Title: UBE2D2 (Ubiquitin-conjugating enzyme E2 D2), Sus scrofa

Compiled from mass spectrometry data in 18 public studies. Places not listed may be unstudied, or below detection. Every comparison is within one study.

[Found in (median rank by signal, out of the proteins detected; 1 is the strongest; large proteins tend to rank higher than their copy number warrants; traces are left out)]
muscle satellite cells: #270 of 2700 (1 study)
lung: #500 of 6100 (1 study)
skeletal muscle (thigh): #340 of 1700 (1 study)
longissimus dorsi muscle: #660 of 5100 (1 study)
pancreatic ductal organoids: #880 of 8300 (1 study)
heart left ventricle: #740 of 3500 (1 study)
sperm: #580 of 1800 (1 study)
skeletal muscle (upper arm): #570 of 1600 (1 study)
biceps femoris muscle: #470 of 910 (1 study)
skeletal muscle: #750 of 2100 (3 studies, 360 to 970)
pancreas: #1400 of 6500 (2 studies, 380 to 2400)
blood plasma: #580 of 1000 (1 study)
triceps brachii muscle: #580 of 950 (1 study)
heart: #940 of 2400 (1 study)
caudate nucleus: #1500 of 5100 (1 study)
cerebral cortex: #1700 of 4600 (1 study)
lung lower lobe: #1400 of 3200 (1 study)
liver: #1200 of 1900 (1 study)
adenohypophysis: #1400 of 2600 (1 study)
lung upper lobe: #1600 of 2900 (1 study)

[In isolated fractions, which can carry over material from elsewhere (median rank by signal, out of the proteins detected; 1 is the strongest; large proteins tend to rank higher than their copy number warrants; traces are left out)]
seminal plasma, extracellular vesicles: #500 of 1700 (1 study)

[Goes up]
6 months vs 0 months old, large-body Lijiang pigs [longissimus dorsi muscle of large-body Lijiang pigs]: 1.8x (n=3)
6 months vs 0 months old, small-body Lijiang pigs [longissimus dorsi muscle of small-body Lijiang pigs]: 2.2x (n=3)

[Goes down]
DMD exon 52 deletion vs wild type, 4 months old [skeletal muscle of domestic pigs]: 1.6x (n=4)